**FBXO40, F-box protein 40, Equus caballus**

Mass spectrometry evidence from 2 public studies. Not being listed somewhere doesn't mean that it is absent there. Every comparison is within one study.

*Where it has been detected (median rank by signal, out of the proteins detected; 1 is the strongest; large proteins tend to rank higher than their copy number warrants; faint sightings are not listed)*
- left atrium; no. 2000 of 4500 (1 study)
- left ventricle; no. 2000 of 3600 (2 studies, 1800 to 2200)
- right ventricle; no. 2500 of 4600 (1 study)
- right atrium; no. 3000 of 4800 (1 study)